Title: APZ42_018965 – Enoyl-CoA hydratase domain-containing protein 2, mitochondrial, Daphnia magna

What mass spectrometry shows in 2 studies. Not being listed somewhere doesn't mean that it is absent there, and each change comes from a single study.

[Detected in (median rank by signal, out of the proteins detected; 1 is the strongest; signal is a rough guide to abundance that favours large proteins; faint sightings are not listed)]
- whole body [rank 900 of 4400 (1 study)]
- gut [rank 1400 of 5000 (1 study)]
- whole organism [rank 1300 of 2300 (1 study)]